# CELE_Y51H7C.5, Fe2OG dioxygenase domain-containing protein, Caenorhabditis elegans [E0DBL0]

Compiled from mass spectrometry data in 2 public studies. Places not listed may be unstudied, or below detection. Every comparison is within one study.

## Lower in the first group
- whole L1 larvae of Caenorhabditis elegans (wild type N2); UV-B (60 mJ/cm2, 6 h) vs mock treatment: 3.6× (n=5)
- whole L1 larvae of Caenorhabditis elegans lin-52(n771) mutants; UV-B (60 mJ/cm2, 6 h) vs mock treatment: 2.5× (n=5)
- 1-day-old adult Caenorhabditis elegans wild-type worms; cisplatin (300 ug/ml, 6 h) vs untreated: 1.5× (n=4)